# Organic acids and bile acid in feces of olive-oil-injected control mice (negative-mode targeted LC-MS)

Feces from control mice that received intraperitoneal olive oil three times a week for four weeks were extracted and analysed by targeted reversed-phase LC with triple-quadrupole detection in negative ion mode. The small panel covers tricarboxylic acid cycle intermediates, a secondary bile acid, phenolic acids and a fatty acid.

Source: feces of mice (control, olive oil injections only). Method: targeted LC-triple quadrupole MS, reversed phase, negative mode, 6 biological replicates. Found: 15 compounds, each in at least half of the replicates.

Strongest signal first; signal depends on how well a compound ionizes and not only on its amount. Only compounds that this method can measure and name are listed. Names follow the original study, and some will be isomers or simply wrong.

| rank | name |
| --- | --- |
| 1 | Deoxycholic acid |
| 2 | Malic acid |
| 3 | Succinic acid |
| 4 | N-Acetylglutamic acid |
| 5 | Citric acid |
| 6 | Isocitric acid |
| 7 | 2'-Deoxyinosine |
| 8 | Azelaic acid |
| 9 | Lactic acid |
| 10 | p-Coumaric acid |
| 11 | Docosahexaenoic acid |
| 12 | 2-Phosphoglyceric acid |
| 13 | 2-Hydroxy-2-phenylpropanoic acid |
| 14 | p-Hydroxyphenylpropionic acid |
| 15 | 4-Hydroxyphenylacetic acid |

Deoxycholic acid has the largest share of the signal; it is a secondary bile acid that gut bacteria make from cholic acid. Tricarboxylic acid cycle intermediates such as malic, succinic, citric and isocitric acid also feature prominently.